Mus musculus Sodium-dependent phosphate transport protein 1 (Slc17a1)

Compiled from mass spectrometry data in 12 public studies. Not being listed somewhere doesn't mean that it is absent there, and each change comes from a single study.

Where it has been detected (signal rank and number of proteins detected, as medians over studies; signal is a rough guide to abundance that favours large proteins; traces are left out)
frontal cortex — #400 of 4200 (1 study)
kidney — #2900 of 6800 (7 studies, 1500 to 6500)
kidney tubules — #3000 of 6100 (2 studies, 2300 to 3700)
kidney glomerulus — #5600 of 8800 (1 study)

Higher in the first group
kidney of C57BL/6J mice | 4 weeks vs 1 week of age | 3.2-fold (n=10)

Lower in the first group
kidney of adult mice | unilateral ureteral obstruction vs sham operation | quantified only in Sham (n=5)